Saccharomyces cerevisiae 66 kDa U4/U6.U5 small nuclear ribonucleoprotein component (SNU66)

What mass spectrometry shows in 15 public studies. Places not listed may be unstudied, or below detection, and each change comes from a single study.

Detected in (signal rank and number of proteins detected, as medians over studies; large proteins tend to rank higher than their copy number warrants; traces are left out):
* cultured cells | no. 2200 of 3600 (7 studies, 1600 to 2500)

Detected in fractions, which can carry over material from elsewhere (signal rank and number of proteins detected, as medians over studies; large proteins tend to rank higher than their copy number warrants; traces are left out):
* cultured cells, chromatin | no. 610 of 4300 (2 studies, 410 to 810)

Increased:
* haploid Saccharomyces cerevisiae cells grown in SCD medium; prior heat shock vs no heat shock, 1 h glucose starvation: 1.6× (n=4)

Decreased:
* soluble fraction of Saccharomyces cerevisiae cultures; 37 °C for 30 min then recovery at 25 °C vs 25 °C: 4.9× (n=3)
* chromatin fraction of alpha-factor G1-arrested Saccharomyces cerevisiae cells; Zeocin vs untreated, in wild-type cells: 1.4× (n=3)

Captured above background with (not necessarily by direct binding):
* TAP-tag purifications from Saccharomyces cerevisiae cells vs total protein extract of Saccharomyces cerevisiae cells; Lsm7-TAP pull-down vs total extract: quantified only in Lsm7 pull-down (n=3)

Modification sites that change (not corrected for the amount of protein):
* S168 phosphorylation (Q12420): Saccharomyces cerevisiae cells grown in synthetic dextrose complete medium; rapamycin for 1 h vs untreated, in npr1 deletion cells: 2.9× higher (n=3)
* S458 phosphorylation (Q12420): Saccharomyces cerevisiae wild-type cells grown in synthetic dextrose complete medium; nitrogen starvation vs exponential growth, wild type: 4.9× higher (n=6)
* S64 phosphorylation (Q12420): Saccharomyces cerevisiae wild-type cells grown in synthetic dextrose complete medium; nitrogen starvation vs exponential growth, wild type: 1.7× higher (n=6)
* T575 phosphorylation (Q12420): Saccharomyces cerevisiae cells grown in synthetic dextrose complete medium; rapamycin for 1 h vs untreated, in npr1 deletion cells: 2.2× higher (n=3)
* T575 phosphorylation (Q12420): Saccharomyces cerevisiae BY4741 cells; starvation vs exponential growth: 17× higher (n=2)